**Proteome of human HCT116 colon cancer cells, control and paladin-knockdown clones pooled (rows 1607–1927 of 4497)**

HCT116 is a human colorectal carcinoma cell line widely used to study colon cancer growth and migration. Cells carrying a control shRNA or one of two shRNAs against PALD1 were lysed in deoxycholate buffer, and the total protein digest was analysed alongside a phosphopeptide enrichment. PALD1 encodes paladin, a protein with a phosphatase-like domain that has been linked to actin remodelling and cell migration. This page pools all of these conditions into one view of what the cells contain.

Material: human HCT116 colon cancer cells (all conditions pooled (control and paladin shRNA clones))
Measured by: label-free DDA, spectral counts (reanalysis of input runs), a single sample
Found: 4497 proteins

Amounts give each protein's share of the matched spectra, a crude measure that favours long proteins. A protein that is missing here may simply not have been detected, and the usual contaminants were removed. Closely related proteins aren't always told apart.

LSS: 0.017%; SF3B4: 0.016%; FKBP2: 0.016%; TNKS1BP1: 0.016%; SNRPD1: 0.016%; ADRM1: 0.016%; UBXN1: 0.016%; CRK: 0.016%.
RPA3: 0.016%; NUP54: 0.016%; GTF3C2: 0.016%; HARS2: 0.016%; TMX1: 0.016%; RAB1B: 0.016%; AATF: 0.016%; PDCD5: 0.016%.
UFL1: 0.016%; AFG2A: 0.016%; CEP170: 0.016%; POLDIP2: 0.016%; ERGIC1: 0.016%; TMED9: 0.016%; COASY: 0.016%; TBL2: 0.016%.
NUP88: 0.016%; YTHDF3: 0.016%; KRI1: 0.016%; ARFIP1: 0.016%; LARP4B: 0.016%; ERH: 0.016%; RHOG: 0.016%; PRP4K: 0.016%.
MOGS: 0.016%; IMPDH1: 0.016%; LZTFL1: 0.016%; CTSD: 0.016%; LAS1L: 0.016%; NIP7: 0.016%; GNPNAT1: 0.016%; STAG2: 0.016%.
DCPS: 0.016%; TMED2: 0.016%; PEA15: 0.016%; PKN2: 0.016%; GORASP2: 0.016%; SEC61A1: 0.016%; SCP2: 0.016%; CUL4A: 0.016%.
ACSL4: 0.016%; HK2: 0.016%; DHX8: 0.016%; NELFB: 0.016%; BAG5: 0.016%; PPFIA1: 0.016%; TRMT1L: 0.016%; WAPL: 0.016%.
MRPL13: 0.016%; MRPS31: 0.016%; SRSF6: 0.016%; MRPS35: 0.016%; DNPH1: 0.016%; MRPL38: 0.016%; PFDN5: 0.016%; NUFIP2: 0.016%.
IGBP1: 0.016%; AHCYL1: 0.016%; SURF4: 0.016%; UQCRFS1: 0.016%; RBP1: 0.016%; UBE2Z: 0.016%; IMP3: 0.016%; TRRAP: 0.016%.
AKAP8: 0.016%; CTBP1: 0.016%; UBA5: 0.016%; SARNP: 0.016%; CTSB: 0.016%; AAMP: 0.016%; MRPS34: 0.016%; HEATR6: 0.016%.
BCAT2: 0.016%; DIMT1: 0.016%; TXLNA: 0.016%; TNPO2: 0.016%; THUMPD3: 0.016%; FASTKD2: 0.016%; LTV1: 0.016%; MARCKSL1: 0.016%.
UBE2T: 0.016%; ADI1: 0.016%; HSPH1: 0.016%; DHX37: 0.016%; TRA2B: 0.016%; USP19: 0.016%; SCAMP1: 0.016%; PARVA: 0.016%.
CARM1: 0.016%; UBE2S: 0.016%; EIF2B5: 0.016%; LRPAP1: 0.016%; SFRS11: 0.016%; KIF11: 0.015%; UBAP2: 0.015%; RNPS1: 0.015%.
PPIL4: 0.015%; MRPL11: 0.015%; MRPS22: 0.015%; DCAF1: 0.015%; PITPNA: 0.015%; DBR1: 0.015%; MORF4L1: 0.015%; MRPL21: 0.015%.
PABPN1: 0.015%; CCDC6: 0.015%; EIF2D: 0.015%; TMEM43: 0.015%; SRI: 0.015%; JMJD6: 0.015%; ERLIN2: 0.015%; SDF4: 0.015%.
DCTN4: 0.015%; RPL14: 0.015%; CDC42BPB: 0.015%; ZMYM4: 0.015%; DPY30: 0.015%; MAP1S: 0.015%; EXOC7: 0.015%; RBM22: 0.015%.
DNAJC8: 0.015%; POLR2C: 0.015%; KIF23: 0.015%; WDR5: 0.015%; TMSB4X: 0.015%; MRPL45: 0.015%; ADPGK: 0.015%; SRP14: 0.015%.
RPL27: 0.015%; GIT1: 0.015%; YME1L1: 0.015%; CUL5: 0.015%; NUP58: 0.015%; SRSF7: 0.015%; RELA: 0.015%; TSFM: 0.015%.
GALK1: 0.015%; DNPEP: 0.015%; TIMM13: 0.015%; UQCRB: 0.015%; GNB2: 0.015%; COPZ1: 0.015%; NOP16: 0.015%; PPP2R1B: 0.015%.
TYMS: 0.015%; NAA10: 0.015%; HEXIM1: 0.015%; CYP51A1: 0.015%; STRN3: 0.015%; CHUK: 0.015%; RPL28: 0.015%; LAMTOR5: 0.015%.
GAMT: 0.015%; DCUN1D5: 0.015%; VCPIP1: 0.015%; PITHD1: 0.015%; RDH11: 0.015%; COPS7B: 0.015%; MTX2: 0.015%; VPS29: 0.015%.
RAB10: 0.015%; NOC2L: 0.015%; PFDN2: 0.015%; LHPP: 0.015%; SPCS2: 0.015%; LIMA1: 0.015%; OGFOD1: 0.015%; IDH3G: 0.015%.
LASP1: 0.015%; AASDHPPT: 0.015%; ANKRD28: 0.015%; SAMHD1: 0.015%; S100A16: 0.015%; HACD3: 0.015%; GABPA: 0.015%; CD44: 0.015%.
CDK2: 0.015%; NHLRC2: 0.015%; ME2: 0.015%; CSK: 0.015%; BROX: 0.015%; KIFC1: 0.015%; COPG2: 0.015%; GNAI3: 0.015%.
JPT2: 0.015%; PON2: 0.015%; RRP1: 0.015%; CDC20: 0.015%; OCIAD1: 0.015%; SH3GL1: 0.015%; DDRGK1: 0.015%; KRR1: 0.015%.
NDUFB9: 0.015%; CHCHD3: 0.015%; RPL13: 0.015%; KIF2A: 0.015%; RPP40: 0.015%; GMPPA: 0.015%; SEC24A: 0.015%; SCYL1: 0.015%.
SUMF2: 0.015%; TRMT1: 0.015%; ARHGAP1: 0.015%; DDT: 0.014%; TRMT112: 0.014%; MRPL9: 0.014%; MYDGF: 0.014%; GPATCH4: 0.014%.
ATP6V1E1: 0.014%; LSM2: 0.014%; RPL24: 0.014%; EIF2B2: 0.014%; CIRBP: 0.014%; HSPA14: 0.014%; BRD2: 0.014%; ARF6: 0.014%.
PIP4K2C: 0.014%; RPS20: 0.014%; YTHDF2: 0.014%; PPP1R2: 0.014%; DAD1: 0.014%; BPTF: 0.014%; SNU13: 0.014%; AGO2: 0.014%.
CWC27: 0.014%; DLST: 0.014%; GGCT: 0.014%; TECR: 0.014%; TRMT5: 0.014%; HSDL2: 0.014%; HSD17B11: 0.014%; UBE2M: 0.014%.
RING1: 0.014%; LBR: 0.014%; ISG15: 0.014%; GID8: 0.014%; PAF1: 0.014%; SGPL1: 0.014%; PDAP1: 0.014%; MDK: 0.014%.
SSR4: 0.014%; CDK4: 0.014%; ASCC3: 0.014%; DDX49: 0.014%; TRIP6: 0.014%; MEMO1: 0.014%; TXNDC12: 0.014%; OCIAD2: 0.014%.
ATRX: 0.014%; LIG3: 0.014%; ABCC1: 0.014%; DYNC1LI2: 0.014%; PARN: 0.014%; MRPL4: 0.014%; TSNAX: 0.014%; HDGFL2: 0.014%.
SLC25A1: 0.014%; SMNDC1: 0.014%; NT5C: 0.014%; CASP7: 0.014%; ARFIP2: 0.014%; OXSR1: 0.014%; ETNK1: 0.014%; FTO: 0.014%.
ILK: 0.014%; GSDMD: 0.014%; RPF1: 0.014%; EXOSC6: 0.014%; AK4: 0.014%; VRK1: 0.014%; HMGB3: 0.014%; PSMD9: 0.014%.
REXO2: 0.014%; UBQLN4: 0.014%; CDC23: 0.014%; OSBPL3: 0.014%; AP1M1: 0.014%; SDF2L1: 0.014%; SMARCB1: 0.014%; NOP9: 0.014%.
UBXN4: 0.014%; CNOT9: 0.014%; COX5B: 0.013%; FBXO2: 0.013%; CPSF7: 0.013%; HLA-B: 0.013%; MRPL39: 0.013%; PLCG2: 0.013%.
SCYL2: 0.013%; MTPN: 0.013%; NDUFB10: 0.013%; AKAP8L: 0.013%; S100A10: 0.013%; ARIH1: 0.013%; SF3B6: 0.013%; CHAMP1: 0.013%.
NME3: 0.013%; OTUD6B: 0.013%; FHL2: 0.013%; PICALM: 0.013%; WDR6: 0.013%; PDLIM7: 0.013%; RPL11: 0.013%; PSMB6: 0.013%.
HPF1: 0.013%; EFL1: 0.013%; CD109: 0.013%; RBM15: 0.013%; SUPV3L1: 0.013%; GOLGA3: 0.013%; MRPL28: 0.013%; DYNLL2: 0.013%.
RBM3: 0.013%.